Gallus gallus COX7B Uncharacterized protein [F1NL83]

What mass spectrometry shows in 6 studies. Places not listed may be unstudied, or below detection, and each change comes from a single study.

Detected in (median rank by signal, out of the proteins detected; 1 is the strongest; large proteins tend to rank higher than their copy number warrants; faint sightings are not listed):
- chondrogenic micromass culture: rank 540 of 5900 (1 study)
- liver: rank 340 of 1200 (1 study)
- brain: rank 1200 of 6300 (1 study)
- midbrain: rank 2500 of 5800 (1 study)
- bursa of Fabricius (Gallus gallus with Reticuloendotheliosis virus): rank 2700 of 5600 (1 study)

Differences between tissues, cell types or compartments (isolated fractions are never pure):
- Gallus gallus embryo cells | migrasomes (trypsin) vs cell body | 2.1-fold higher (n=2)